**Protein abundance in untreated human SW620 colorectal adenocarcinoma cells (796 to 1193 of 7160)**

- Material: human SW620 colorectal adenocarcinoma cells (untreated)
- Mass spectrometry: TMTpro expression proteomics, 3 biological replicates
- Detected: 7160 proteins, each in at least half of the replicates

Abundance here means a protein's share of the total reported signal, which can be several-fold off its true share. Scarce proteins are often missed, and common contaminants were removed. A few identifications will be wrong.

- RAC1, Ras-related C3 botulinum toxin substrate 1 [P63000]; 0.026%
- MRTO4, mRNA turnover protein 4 homolog [Q9UKD2]; 0.026%
- KPNA2, Importin subunit alpha-1 [P52292]; 0.026%
- AIMP1, Aminoacyl tRNA synthase complex-interacting multifunctional protein 1 [Q12904]; 0.026%
- RPN2, Dolichyl-diphosphooligosaccharide--protein glycosyltransferase subunit 2 [P04844]; 0.026%
- ZNF780B, Zinc finger protein 780B [Q9Y6R6]; 0.026%
- ESYT1, Extended synaptotagmin-1 [Q9BSJ8]; 0.026%
- APMAP, Adipocyte plasma membrane-associated protein [Q9HDC9]; 0.026%
- ACTL6A, Actin-like protein 6A [O96019]; 0.026%
- SRSF6, Serine/arginine-rich splicing factor 6 [Q13247]; 0.026%
- PSME2, Proteasome activator complex subunit 2 [Q9UL46]; 0.026%
- OSBP, Oxysterol-binding protein 1 [P22059]; 0.026%
- PYCR2, Pyrroline-5-carboxylate reductase 2 [Q96C36]; 0.026%
- ACO2, Aconitate hydratase, mitochondrial [Q99798]; 0.026%
- NAT10, RNA cytidine acetyltransferase [Q9H0A0]; 0.026%
- BOLA2, BolA-like protein 2 [Q9H3K6]; 0.026%
- CLTA, Clathrin light chain A [P09496]; 0.026%
- EIF1AX, Eukaryotic translation initiation factor 1A, X-chromosomal [P47813]; 0.025%
- USO1, General vesicular transport factor p115 [O60763]; 0.025%
- ARPC3, Actin-related protein 2/3 complex subunit 3 [O15145]; 0.025%
- CMAS, N-acylneuraminate cytidylyltransferase [Q8NFW8]; 0.025%
- RPAP3, RNA polymerase II-associated protein 3 [Q9H6T3]; 0.025%
- TTLL12, Tubulin--tyrosine ligase-like protein 12 [Q14166]; 0.025%
- ELOC, Elongin-C [Q15369]; 0.025%
- SAP18, Histone deacetylase complex subunit SAP18 [O00422]; 0.025%
- PSMD8, 26S proteasome non-ATPase regulatory subunit 8 [P48556]; 0.025%
- SNX6, Sorting nexin-6 [Q9UNH7]; 0.025%
- GGCT, Gamma-glutamylcyclotransferase [O75223]; 0.025%
- AP1B1, AP-1 complex subunit beta-1 [Q10567]; 0.025%
- PAFAH1B2, Platelet-activating factor acetylhydrolase IB subunit alpha2 [P68402]; 0.025%
- ROCK2, Rho-associated protein kinase 2 [O75116]; 0.025%
- PBDC1, Protein PBDC1 [Q9BVG4]; 0.025%
- IPO7, Importin-7 [O95373]; 0.025%
- DIAPH1, Protein diaphanous homolog 1 [O60610]; 0.025%
- H1-0, Histone H1.0 [P07305]; 0.025%
- SRSF4, Serine/arginine-rich splicing factor 4 [Q08170]; 0.025%
- GLG1, Golgi apparatus protein 1 [Q92896]; 0.024%
- SUB1, Activated RNA polymerase II transcriptional coactivator p15 [P53999]; 0.024%
- TXNRD1, Thioredoxin reductase 1, cytoplasmic [Q16881]; 0.024%
- SLC1A5, Neutral amino acid transporter B(0) [Q15758]; 0.024%
- GFPT1, Glutamine--fructose-6-phosphate aminotransferase [isomerizing] 1 [Q06210]; 0.024%
- TRIM25, E3 ubiquitin/ISG15 ligase TRIM25 [Q14258]; 0.024%
- ITGA6, Integrin alpha-6 [P23229]; 0.024%
- ADAR, Double-stranded RNA-specific adenosine deaminase [P55265]; 0.024%
- SBDS, Ribosome maturation protein SBDS [Q9Y3A5]; 0.024%
- RPS26, Small ribosomal subunit protein eS26 [P62854]; 0.024%
- COPS4, COP9 signalosome complex subunit 4 [Q9BT78]; 0.024%
- PRPS2, Ribose-phosphate pyrophosphokinase 2 [P11908]; 0.024%
- EWSR1, RNA-binding protein EWS [Q01844]; 0.024%
- KLC1, Kinesin light chain 1 [Q07866]; 0.024%
- LARS1, Leucine--tRNA ligase, cytoplasmic [Q9P2J5]; 0.024%
- MARCKS, Myristoylated alanine-rich C-kinase substrate [P29966]; 0.024%
- PGAM5, Serine/threonine-protein phosphatase PGAM5, mitochondrial [Q96HS1]; 0.023%
- RPA2, Replication protein A 32 kDa subunit [P15927]; 0.023%
- UBA6, Ubiquitin-like modifier-activating enzyme 6 [A0AVT1]; 0.023%
- QDPR, Dihydropteridine reductase [P09417]; 0.023%
- UGGT1, UDP-glucose:glycoprotein glucosyltransferase 1 [Q9NYU2]; 0.023%
- ALDH2, Aldehyde dehydrogenase, mitochondrial [P05091]; 0.023%
- ACAT2, Acetyl-CoA acetyltransferase, cytosolic [Q9BWD1]; 0.023%
- VARS1, Valine--tRNA ligase [P26640]; 0.023%
- ZYX, Zyxin [Q15942]; 0.023%
- RBM39, RNA-binding protein 39 [Q14498]; 0.023%
- MACF1, Microtubule-actin cross-linking factor 1, isoforms 1/2/3/4/5 [Q9UPN3]; 0.023%
- TJP2, Tight junction protein 2 [Q9UDY2]; 0.023%
- EIF3E, Eukaryotic translation initiation factor 3 subunit E [P60228]; 0.023%
- ADSL, Adenylosuccinate lyase [P30566]; 0.023%
- SRSF5, Serine/arginine-rich splicing factor 5 [Q13243]; 0.023%
- SNRNP40, U5 small nuclear ribonucleoprotein 40 kDa protein [Q96DI7]; 0.023%
- CAPNS1, Calpain small subunit 1 [P04632]; 0.023%
- EML4, Echinoderm microtubule-associated protein-like 4 [Q9HC35]; 0.023%
- ITPR2, Inositol 1,4,5-trisphosphate-gated calcium channel ITPR2 [Q14571]; 0.023%
- DUT, Deoxyuridine 5'-triphosphate nucleotidohydrolase, mitochondrial [P33316]; 0.023%
- PSMB5, Proteasome subunit beta type-5 [P28074]; 0.023%
- OGDH, 2-oxoglutarate dehydrogenase complex component E1 [Q02218]; 0.023%
- PDHA1, Pyruvate dehydrogenase E1 component subunit alpha, somatic form, mitochondrial [P08559]; 0.023%
- ENO2, Gamma-enolase [P09104]; 0.023%
- CSRP2, Cysteine and glycine-rich protein 2 [Q16527]; 0.023%
- ANXA7, Annexin A7 [P20073]; 0.023%
- CPNE3, Copine-3 [O75131]; 0.023%
- CNPY2, Protein canopy homolog 2 [Q9Y2B0]; 0.023%
- SUCLG1, Succinate--CoA ligase [ADP/GDP-forming] subunit alpha, mitochondrial [P53597]; 0.023%
- ATP5PD, ATP synthase peripheral stalk subunit d, mitochondrial [O75947]; 0.023%
- PPL, Periplakin [O60437]; 0.023%
- CDC5L, Cell division cycle 5-like protein [Q99459]; 0.023%
- DBNL, Drebrin-like protein [Q9UJU6]; 0.023%
- PPT1, Palmitoyl-protein thioesterase 1 [P50897]; 0.023%
- PNN, Pinin [Q9H307]; 0.023%
- S100A13, Protein S100-A13 [Q99584]; 0.022%
- MACROH2A2, Core histone macro-H2A.2 [Q9P0M6]; 0.022%
- VBP1, Prefoldin subunit 3 [P61758]; 0.022%
- MARCKSL1, MARCKS-related protein [P49006]; 0.022%
- PNP, Purine nucleoside phosphorylase [P00491]; 0.022%
- RHEB, GTP-binding protein Rheb [Q15382]; 0.022%
- SUMO2, Small ubiquitin-related modifier 2 [P61956]; 0.022%
- PFKM, ATP-dependent 6-phosphofructokinase, muscle type [P08237]; 0.022%
- BZW2, eIF5-mimic protein 1 [Q9Y6E2]; 0.022%
- TMED10, Transmembrane emp24 domain-containing protein 10 [P49755]; 0.022%
- CAPN2, Calpain-2 catalytic subunit [P17655]; 0.022%
- PRKAR1A, cAMP-dependent protein kinase type I-alpha regulatory subunit [P10644]; 0.022%
- GRPEL1, GrpE protein homolog 1, mitochondrial [Q9HAV7]; 0.022%
- USP7, Ubiquitin carboxyl-terminal hydrolase 7 [Q93009]; 0.022%
- SRM, Spermidine synthase [P19623]; 0.022%
- NSF, Vesicle-fusing ATPase [P46459]; 0.022%
- MTPN, Myotrophin [P58546]; 0.022%
- RBM26, RNA-binding protein 26 [Q5T8P6]; 0.022%
- INF2, Inverted formin-2 [Q27J81]; 0.022%
- MRPS22, Small ribosomal subunit protein mS22 [P82650]; 0.022%
- KPNA3, Importin subunit alpha-4 [O00505]; 0.022%
- PITPNA, Phosphatidylinositol transfer protein alpha isoform [Q00169]; 0.022%
- PICALM, Phosphatidylinositol-binding clathrin assembly protein [Q13492]; 0.022%
- NDUFV1, NADH dehydrogenase [ubiquinone] flavoprotein 1, mitochondrial [P49821]; 0.022%
- EPB41, Protein 4.1 [P11171]; 0.022%
- RBM17, Splicing factor 45 [Q96I25]; 0.022%
- ASS1, Argininosuccinate synthase [P00966]; 0.022%
- H2AX, Histone H2AX [P16104]; 0.022%
- ZFR, Zinc finger RNA-binding protein [Q96KR1]; 0.022%
- CUL4B, Cullin-4B [Q13620]; 0.022%
- RPS6KA3, Ribosomal protein S6 kinase alpha-3 [P51812]; 0.022%
- NAMPT, Nicotinamide phosphoribosyltransferase [P43490]; 0.022%
- S100A10, Protein S100-A10 [P60903]; 0.021%
- HEXB, Beta-hexosaminidase subunit beta [P07686]; 0.021%
- NAA15, N-alpha-acetyltransferase 15, NatA auxiliary subunit [Q9BXJ9]; 0.021%
- TXLNG, Gamma-taxilin [Q9NUQ3]; 0.021%
- EBNA1BP2, Probable rRNA-processing protein EBP2 [Q99848]; 0.021%
- LIN7C, Protein lin-7 homolog C [Q9NUP9]; 0.021%
- PEPD, Xaa-Pro dipeptidase [P12955]; 0.021%
- SYAP1, Synapse-associated protein 1 [Q96A49]; 0.021%
- CTNND1, Catenin delta-1 [O60716]; 0.021%
- ADNP, Activity-dependent neuroprotector homeobox protein [Q9H2P0]; 0.021%
- APRT, Adenine phosphoribosyltransferase [P07741]; 0.021%
- NDUFAF2, NADH dehydrogenase [ubiquinone] 1 alpha subcomplex assembly factor 2 [Q8N183]; 0.021%
- OGFOD1, Prolyl 3-hydroxylase OGFOD1 [Q8N543]; 0.021%
- ABCF1, ATP-binding cassette sub-family F member 1 [Q8NE71]; 0.021%
- UBE2L3, Ubiquitin-conjugating enzyme E2 L3 [P68036]; 0.021%
- TPD52, Tumor protein D52 [P55327]; 0.021%
- SLC25A6, ADP/ATP translocase 3 [P12236]; 0.021%
- SRRT, Serrate RNA effector molecule homolog [Q9BXP5]; 0.021%
- SNX2, Sorting nexin-2 [O60749]; 0.021%
- MSH6, DNA mismatch repair protein Msh6 [P52701]; 0.021%
- HCFC1, Host cell factor 1 [P51610]; 0.021%
- RAB1A, Ras-related protein Rab-1A [P62820]; 0.021%
- AKR1B1, Aldo-keto reductase family 1 member B1 [P15121]; 0.021%
- TRA2B, Transformer-2 protein homolog beta [P62995]; 0.021%
- HSD17B4, Peroxisomal multifunctional enzyme type 2 [P51659]; 0.021%
- GPS1, COP9 signalosome complex subunit 1 [Q13098]; 0.021%
- NUP98, Nuclear pore complex protein Nup98-Nup96 [P52948]; 0.021%
- UCHL3, Ubiquitin carboxyl-terminal hydrolase isozyme L3 [P15374]; 0.021%
- MTHFD1L, Monofunctional C1-tetrahydrofolate synthase, mitochondrial [Q6UB35]; 0.021%
- CUL1, Cullin-1 [Q13616]; 0.021%
- LARP1, La-related protein 1 [Q6PKG0]; 0.021%
- MCMBP, Mini-chromosome maintenance complex-binding protein [Q9BTE3]; 0.021%
- EHD1, EH domain-containing protein 1 [Q9H4M9]; 0.021%
- SERPINB6, Serpin B6 [P35237]; 0.021%
- TMOD3, Tropomodulin-3 [Q9NYL9]; 0.021%
- PPP6C, Serine/threonine-protein phosphatase 6 catalytic subunit [O00743]; 0.021%
- AKR1C3, Aldo-keto reductase family 1 member C3 [P42330]; 0.021%
- MRPL11, Large ribosomal subunit protein uL11m [Q9Y3B7]; 0.021%
- QARS1, Glutamine--tRNA ligase [P47897]; 0.021%
- NUP50, Nuclear pore complex protein Nup50 [Q9UKX7]; 0.021%
- FLOT2, Flotillin-2 [Q14254]; 0.021%
- PABPN1, Polyadenylate-binding protein 2 [Q86U42]; 0.021%
- PSMB2, Proteasome subunit beta type-2 [P49721]; 0.021%
- CIRBP, Cold-inducible RNA-binding protein [Q14011]; 0.021%
- ITGB4, Integrin beta-4 [P16144]; 0.021%
- PTMS, Parathymosin [P20962]; 0.021%
- TXNL1, Thioredoxin-like protein 1 [O43396]; 0.021%
- EIF1, Eukaryotic translation initiation factor 1 [P41567]; 0.02%
- EIF6, Eukaryotic translation initiation factor 6 [P56537]; 0.02%
- GGH, Gamma-glutamyl hydrolase [Q92820]; 0.02%
- TRIM29, Tripartite motif-containing protein 29 [Q14134]; 0.02%
- ATP1B3, Sodium/potassium-transporting ATPase subunit beta-3 [P54709]; 0.02%
- STOML2, Stomatin-like protein 2, mitochondrial [Q9UJZ1]; 0.02%
- BLMH, Bleomycin hydrolase [Q13867]; 0.02%
- TRMT6, tRNA (adenine(58)-N(1))-methyltransferase non-catalytic subunit TRM6 [Q9UJA5]; 0.02%
- DCPS, m7GpppX diphosphatase [Q96C86]; 0.02%
- ILK, Scaffold protein ILK [Q13418]; 0.02%
- THOC2, THO complex subunit 2 [Q8NI27]; 0.02%
- ATP5PO, ATP synthase peripheral stalk subunit OSCP, mitochondrial [P48047]; 0.02%
- PGRMC1, Membrane-associated progesterone receptor component 1 [O00264]; 0.02%
- ETF1, Eukaryotic peptide chain release factor subunit 1 [P62495]; 0.02%
- HSD17B12, Very-long-chain 3-oxoacyl-CoA reductase [Q53GQ0]; 0.02%
- SLIRP, SRA stem-loop-interacting RNA-binding protein, mitochondrial [Q9GZT3]; 0.02%
- UBR4, E3 ubiquitin-protein ligase UBR4 [Q5T4S7]; 0.02%
- HSPA4L, Heat shock 70 kDa protein 4L [O95757]; 0.02%
- TCEA1, Transcription elongation factor A protein 1 [P23193]; 0.02%
- PRKACA, cAMP-dependent protein kinase catalytic subunit alpha [P17612]; 0.02%
- UQCRC1, Cytochrome b-c1 complex subunit 1, mitochondrial [P31930]; 0.02%
- TBRG4, FAST kinase domain-containing protein 4 [Q969Z0]; 0.02%
- SRRM2, Serine/arginine repetitive matrix protein 2 [Q9UQ35]; 0.02%
- PPP1R7, Protein phosphatase 1 regulatory subunit 7 [Q15435]; 0.02%
- RAB7A, Ras-related protein Rab-7a [P51149]; 0.02%
- CAPZA2, F-actin-capping protein subunit alpha-2 [P47755]; 0.02%
- CUL4A, Cullin-4A [Q13619]; 0.02%
- NAXE, NAD(P)H-hydrate epimerase [Q8NCW5]; 0.02%
- AFG3L2, Mitochondrial inner membrane m-AAA protease component AFG3L2 [Q9Y4W6]; 0.02%
- PDCD11, Protein RRP5 homolog [Q14690]; 0.02%
- WDR82, WD repeat-containing protein 82 [Q6UXN9]; 0.019%
- CFDP1, Craniofacial development protein 1 [Q9UEE9]; 0.019%
- BAZ1B, Tyrosine-protein kinase BAZ1B [Q9UIG0]; 0.019%
- NIPSNAP2, Protein NipSnap homolog 2 [O75323]; 0.019%
- DNM2, Dynamin-2 [P50570]; 0.019%
- SEC31A, Protein transport protein Sec31A [O94979]; 0.019%
- NOMO3, BOS complex subunit NOMO3 [P69849]; 0.019%
- ATP6V1A, V-type proton ATPase catalytic subunit A [P38606]; 0.019%
- VPS29, Vacuolar protein sorting-associated protein 29 [Q9UBQ0]; 0.019%
- DYNC1LI1, Cytoplasmic dynein 1 light intermediate chain 1 [Q9Y6G9]; 0.019%
- NAA10, N-alpha-acetyltransferase 10 [P41227]; 0.019%
- OPA1, Dynamin-like GTPase OPA1, mitochondrial [O60313]; 0.019%
- METAP2, Methionine aminopeptidase 2 [P50579]; 0.019%
- CMPK1, UMP-CMP kinase [P30085]; 0.019%
- PLPBP, Pyridoxal phosphate homeostasis protein [O94903]; 0.019%
- PHPT1, 14 kDa phosphohistidine phosphatase [Q9NRX4]; 0.019%
- SMARCA4, SWI/SNF-related matrix-associated actin-dependent regulator of chromatin subfamily A member 4 [P51532]; 0.019%
- LIMA1, LIM domain and actin-binding protein 1 [Q9UHB6]; 0.019%
- PCYT1A, Choline-phosphate cytidylyltransferase A [P49585]; 0.019%
- CNDP2, Cytosolic non-specific dipeptidase [Q96KP4]; 0.019%
- RRP1B, Ribosomal RNA processing protein 1 homolog B [Q14684]; 0.019%
- KIF4A, Chromosome-associated kinesin KIF4A [O95239]; 0.019%
- UBTF, Nucleolar transcription factor 1 [P17480]; 0.019%
- AK1, Adenylate kinase isoenzyme 1 [P00568]; 0.019%
- WDR12, Ribosome biogenesis protein WDR12 [Q9GZL7]; 0.019%
- DDX42, ATP-dependent RNA helicase DDX42 [Q86XP3]; 0.019%
- G3BP2, Ras GTPase-activating protein-binding protein 2 [Q9UN86]; 0.019%
- SMARCC2, SWI/SNF complex subunit SMARCC2 [Q8TAQ2]; 0.019%
- RCN1, Reticulocalbin-1 [Q15293]; 0.019%
- SYK, Tyrosine-protein kinase SYK [P43405]; 0.019%
- H1-10, Histone H1.10 [Q92522]; 0.019%
- MAT2B, Methionine adenosyltransferase 2 subunit beta [Q9NZL9]; 0.019%
- PMPCA, Mitochondrial-processing peptidase subunit alpha [Q10713]; 0.019%
- CSNK2A2, Casein kinase II subunit alpha' [P19784]; 0.019%
- LIMS1, LIM and senescent cell antigen-like-containing domain protein 1 [P48059]; 0.019%
- TIA1, Cytotoxic granule associated RNA binding protein TIA1 [P31483]; 0.019%
- SEPTIN7, Septin-7 [Q16181]; 0.019%
- POR, NADPH--cytochrome P450 reductase [P16435]; 0.019%
- DECR1, 2,4-dienoyl-CoA reductase [(3E)-enoyl-CoA-producing], mitochondrial [Q16698]; 0.019%
- SNW1, SNW domain-containing protein 1 [Q13573]; 0.019%
- HTATSF1, 17S U2 SnRNP complex component HTATSF1 [O43719]; 0.018%
- CUL3, Cullin-3 [Q13618]; 0.018%
- DIS3, Exosome complex exonuclease RRP44 [Q9Y2L1]; 0.018%
- MRI1, Methylthioribose-1-phosphate isomerase [Q9BV20]; 0.018%
- MTHFD2, Bifunctional methylenetetrahydrofolate dehydrogenase/cyclohydrolase, mitochondrial [P13995]; 0.018%
- MTCH2, Mitochondrial carrier homolog 2 [Q9Y6C9]; 0.018%
- NAPG, Gamma-soluble NSF attachment protein [Q99747]; 0.018%
- NUP155, Nuclear pore complex protein Nup155 [O75694]; 0.018%
- MAGOH, Protein mago nashi homolog [P61326]; 0.018%
- DDX47, Probable ATP-dependent RNA helicase DDX47 [Q9H0S4]; 0.018%
- NMT1, Glycylpeptide N-tetradecanoyltransferase 1 [P30419]; 0.018%
- PDHX, Pyruvate dehydrogenase protein X component, mitochondrial [O00330]; 0.018%
- SGPL1, Sphingosine-1-phosphate lyase 1 [O95470]; 0.018%
- NARS1, Asparagine--tRNA ligase, cytoplasmic [O43776]; 0.018%
- PLS1, Plastin-1 [Q14651]; 0.018%
- HNRNPH2, Heterogeneous nuclear ribonucleoprotein H2 [P55795]; 0.018%
- TSFM, Elongation factor Ts, mitochondrial [P43897]; 0.018%
- POLR2B, DNA-directed RNA polymerase II subunit RPB2 [P30876]; 0.018%
- VAC14, Protein VAC14 homolog [Q08AM6]; 0.018%
- DCTN2, Dynactin subunit 2 [Q13561]; 0.018%
- KRR1, KRR1 small subunit processome component homolog [Q13601]; 0.018%
- IMPA1, Inositol monophosphatase 1 [P29218]; 0.018%
- TSR1, Pre-rRNA-processing protein TSR1 homolog [Q2NL82]; 0.018%
- SRP54, Signal recognition particle subunit SRP54 [P61011]; 0.018%
- SCRN1, Secernin-1 [Q12765]; 0.018%
- AAMP, Angio-associated migratory cell protein [Q13685]; 0.018%
- AP2M1, AP-2 complex subunit mu [Q96CW1]; 0.018%
- APIP, Methylthioribulose-1-phosphate dehydratase [Q96GX9]; 0.018%
- DIABLO, Diablo IAP-binding mitochondrial protein [Q9NR28]; 0.018%
- NCAPD2, Condensin complex subunit 1 [Q15021]; 0.018%
- GSTK1, Glutathione S-transferase kappa 1 [Q9Y2Q3]; 0.018%
- FKBP5, Peptidyl-prolyl cis-trans isomerase FKBP5 [Q13451]; 0.018%
- ZC3H15, Zinc finger CCCH domain-containing protein 15 [Q8WU90]; 0.018%
- STK24, Serine/threonine-protein kinase 24 [Q9Y6E0]; 0.018%
- ARHGAP1, Rho GTPase-activating protein 1 [Q07960]; 0.018%
- LIG1, DNA ligase 1 [P18858]; 0.018%
- COPE, Coatomer subunit epsilon [O14579]; 0.018%
- CDK6, Cyclin-dependent kinase 6 [Q00534]; 0.018%
- TXLNA, Alpha-taxilin [P40222]; 0.018%
- FAM120A, Constitutive coactivator of PPAR-gamma-like protein 1 [Q9NZB2]; 0.018%
- ATP5PB, ATP synthase peripheral stalk subunit b, mitochondrial [P24539]; 0.018%
- POLR2A, DNA-directed RNA polymerase II subunit RPB1 [P24928]; 0.018%
- RPLP1, Large ribosomal subunit protein P1 [P05386]; 0.018%
- PMPCB, Mitochondrial-processing peptidase subunit beta [O75439]; 0.018%
- ZPR1, Zinc finger protein ZPR1 [O75312]; 0.018%
- MAP2K1, Dual specificity mitogen-activated protein kinase kinase 1 [Q02750]; 0.017%
- DDX50, ATP-dependent RNA helicase DDX50 [Q9BQ39]; 0.017%
- POLDIP3, Polymerase delta-interacting protein 3 [Q9BY77]; 0.017%
- TSNAX, Translin-associated protein X [Q99598]; 0.017%
- CPOX, Oxygen-dependent coproporphyrinogen-III oxidase, mitochondrial [P36551]; 0.017%
- DDX39A, ATP-dependent RNA helicase DDX39A [O00148]; 0.017%
- TBL1XR1, F-box-like/WD repeat-containing protein TBL1XR1 [Q9BZK7]; 0.017%
- CPSF6, Cleavage and polyadenylation specificity factor subunit 6 [Q16630]; 0.017%
- CNN3, Calponin-3 [Q15417]; 0.017%
- RAB14, Ras-related protein Rab-14 [P61106]; 0.017%
- PGM2, Phosphopentomutase [Q96G03]; 0.017%
- SLC25A13, Electrogenic aspartate/glutamate antiporter SLC25A13, mitochondrial [Q9UJS0]; 0.017%
- PDCD6, Programmed cell death protein 6 [O75340]; 0.017%
- EXOSC10, Exosome complex component 10 [Q01780]; 0.017%
- LBR, Delta(14)-sterol reductase LBR [Q14739]; 0.017%
- PPME1, Protein phosphatase methylesterase 1 [Q9Y570]; 0.017%
- DTYMK, Thymidylate kinase [P23919]; 0.017%
- RPL7L1, Ribosomal protein uL30-like [Q6DKI1]; 0.017%
- PPP2CA, Serine/threonine-protein phosphatase 2A catalytic subunit alpha isoform [P67775]; 0.017%
- LUC7L3, Luc7-like protein 3 [O95232]; 0.017%
- EIF2A, Eukaryotic translation initiation factor 2A [Q9BY44]; 0.017%
- HNRNPUL1, Heterogeneous nuclear ribonucleoprotein U-like protein 1 [Q9BUJ2]; 0.017%
- AIP, AH receptor-interacting protein [O00170]; 0.017%
- PFDN2, Prefoldin subunit 2 [Q9UHV9]; 0.017%
- RAB10, Ras-related protein Rab-10 [P61026]; 0.017%
- PKP2, Plakophilin-2 [Q99959]; 0.017%
- PSIP1, PC4 and SFRS1-interacting protein [O75475]; 0.017%
- DCXR, L-xylulose reductase [Q7Z4W1]; 0.017%
- CPNE1, Copine-1 [Q99829]; 0.017%
- GNL3, Guanine nucleotide-binding protein-like 3 [Q9BVP2]; 0.017%
- CALU, Calumenin [O43852]; 0.017%
- CCAR1, Cell division cycle and apoptosis regulator protein 1 [Q8IX12]; 0.017%
- TPX2, Targeting protein for Xklp2 [Q9ULW0]; 0.017%
- DDX27, Probable ATP-dependent RNA helicase DDX27 [Q96GQ7]; 0.017%
- TTC1, Tetratricopeptide repeat protein 1 [Q99614]; 0.017%
- UBE2D3, Ubiquitin-conjugating enzyme E2 D3 [P61077]; 0.017%
- HIBCH, 3-hydroxyisobutyryl-CoA hydrolase, mitochondrial [Q6NVY1]; 0.017%
- TPM3, Tropomyosin alpha-3 chain [P06753]; 0.017%
- GNB2, Guanine nucleotide-binding protein G(I)/G(S)/G(T) subunit beta-2 [P62879]; 0.017%
- CLUH, Clustered mitochondria protein homolog [O75153]; 0.017%
- PFKL, ATP-dependent 6-phosphofructokinase, liver type [P17858]; 0.017%
- LYPLA1, Acyl-protein thioesterase 1 [O75608]; 0.017%
- CCDC47, PAT complex subunit CCDC47 [Q96A33]; 0.017%
- CBX1, Chromobox protein homolog 1 [P83916]; 0.016%
- DNAJB11, DnaJ homolog subfamily B member 11 [Q9UBS4]; 0.016%
- GSTO1, Glutathione S-transferase omega-1 [P78417]; 0.016%
- IGF2R, Cation-independent mannose-6-phosphate receptor [P11717]; 0.016%
- GATD3B, Glutamine amidotransferase-like class 1 domain-containing protein 3B, mitochondrial [A0A0B4J2D5]; 0.016%
- CRABP2, Cellular retinoic acid-binding protein 2 [P29373]; 0.016%
- MCTS1, Malignant T-cell-amplified sequence 1 [Q9ULC4]; 0.016%
- COTL1, Coactosin-like protein [Q14019]; 0.016%
- NLN, Neurolysin, mitochondrial [Q9BYT8]; 0.016%
- EPB41L2, Band 4.1-like protein 2 [O43491]; 0.016%
- RAB8A, Ras-related protein Rab-8A [P61006]; 0.016%
- PDLIM5, PDZ and LIM domain protein 5 [Q96HC4]; 0.016%
- FKBP9, Peptidyl-prolyl cis-trans isomerase FKBP9 [O95302]; 0.016%
- MAPK1, Mitogen-activated protein kinase 1 [P28482]; 0.016%
- ELOB, Elongin-B [Q15370]; 0.016%
- SLC25A10, Mitochondrial dicarboxylate carrier [Q9UBX3]; 0.016%
- WDHD1, WD repeat and HMG-box DNA-binding protein 1 [O75717]; 0.016%
- DDX23, Probable ATP-dependent RNA helicase DDX23 [Q9BUQ8]; 0.016%
- NUDT5, ADP-sugar pyrophosphatase [Q9UKK9]; 0.016%
- ADISSP, Adipose-secreted signaling protein [Q9GZN8]; 0.016%
- PSMD5, 26S proteasome non-ATPase regulatory subunit 5 [Q16401]; 0.016%
- CDK12, Cyclin-dependent kinase 12 [Q9NYV4]; 0.016%
- BAG2, BAG family molecular chaperone regulator 2 [O95816]; 0.016%
- MACROD1, ADP-ribose glycohydrolase MACROD1 [Q9BQ69]; 0.016%
- NUTF2, Nuclear transport factor 2 [P61970]; 0.016%
- ERLIN2, Erlin-2 [O94905]; 0.016%
- TFG, Protein TFG [Q92734]; 0.016%
- ZNF326, DBIRD complex subunit ZNF326 [Q5BKZ1]; 0.016%
- BTF3L4, Transcription factor BTF3 homolog 4 [Q96K17]; 0.016%
- LSM6, U6 snRNA-associated Sm-like protein LSm6 [P62312]; 0.016%
- PPFIBP1, Liprin-beta-1 [Q86W92]; 0.016%
- OXR1, Oxidation resistance protein 1 [Q8N573]; 0.016%
- EIF3K, Eukaryotic translation initiation factor 3 subunit K [Q9UBQ5]; 0.016%
- TM9SF2, Transmembrane 9 superfamily member 2 [Q99805]; 0.016%
- PDHB, Pyruvate dehydrogenase E1 component subunit beta, mitochondrial [P11177]; 0.016%
- MTDH, Protein LYRIC [Q86UE4]; 0.016%
- MISP, Mitotic interactor and substrate of PLK1 [Q8IVT2]; 0.016%
- SUPT5H, Transcription elongation factor SPT5 [O00267]; 0.016%
- TWF2, Twinfilin-2 [Q6IBS0]; 0.016%
- ITGB1, Integrin beta-1 [P05556]; 0.016%
- MPHOSPH10, U3 small nucleolar ribonucleoprotein protein MPP10 [O00566]; 0.016%
- TXNDC12, Thioredoxin domain-containing protein 12 [O95881]; 0.016%
- BIN1, Myc box-dependent-interacting protein 1 [O00499]; 0.016%
- PSPC1, Paraspeckle component 1 [Q8WXF1]; 0.016%
- H3-7, Histone H3-7 [Q5TEC6]; 0.016%
- DNAJC9, DnaJ homolog subfamily C member 9 [Q8WXX5]; 0.016%
- NDUFA4, Cytochrome c oxidase subunit NDUFA4 [O00483]; 0.016%
- TKFC, Triokinase/FMN cyclase [Q3LXA3]; 0.016%
- ATG3, Ubiquitin-like-conjugating enzyme ATG3 [Q9NT62]; 0.016%
- GLS, Glutaminase kidney isoform, mitochondrial [O94925]; 0.016%
- UTP14A, U3 small nucleolar RNA-associated protein 14 homolog A [Q9BVJ6]; 0.016%
- ECI1, Enoyl-CoA delta isomerase 1, mitochondrial [P42126]; 0.016%
- PLOD3, Multifunctional procollagen lysine hydroxylase and glycosyltransferase LH3 [O60568]; 0.016%
- L1RE1, LINE-1 retrotransposable element ORF1 protein [Q9UN81]; 0.016%
- GRB2, Growth factor receptor-bound protein 2 [P62993]; 0.016%
- VPS4B, Vacuolar protein sorting-associated protein 4B [O75351]; 0.016%
- NCAPH, Condensin complex subunit 2 [Q15003]; 0.016%
- DNAJC2, DnaJ homolog subfamily C member 2 [Q99543]; 0.015%
- WFS1, Wolframin [O76024]; 0.015%
- GNPNAT1, Glucosamine 6-phosphate N-acetyltransferase [Q96EK6]; 0.015%
- PITHD1, PITH domain-containing protein 1 [Q9GZP4]; 0.015%
- CENPV, Centromere protein V [Q7Z7K6]; 0.015%
- WBP11, WW domain-binding protein 11 [Q9Y2W2]; 0.015%
- ELAC2, Zinc phosphodiesterase ELAC protein 2 [Q9BQ52]; 0.015%
- SPTBN2, Spectrin beta chain, non-erythrocytic 2 [O15020]; 0.015%
- ACO1, Cytoplasmic aconitate hydratase [P21399]; 0.015%
- SLC2A1, Solute carrier family 2, facilitated glucose transporter member 1 [P11166]; 0.015%
- SUCLG2, Succinate--CoA ligase [GDP-forming] subunit beta, mitochondrial [Q96I99]; 0.015%
- SAMHD1, Deoxynucleoside triphosphate triphosphohydrolase SAMHD1 [Q9Y3Z3]; 0.015%
- UBE2K, Ubiquitin-conjugating enzyme E2 K [P61086]; 0.015%
- SH3BGRL, Adapter SH3BGRL [O75368]; 0.015%
- AKR7A2, Aflatoxin B1 aldehyde reductase member 2 [O43488]; 0.015%
- ARF1, ADP-ribosylation factor 1 [P84077]; 0.015%
- RNF40, E3 ubiquitin-protein ligase BRE1B [O75150]; 0.015%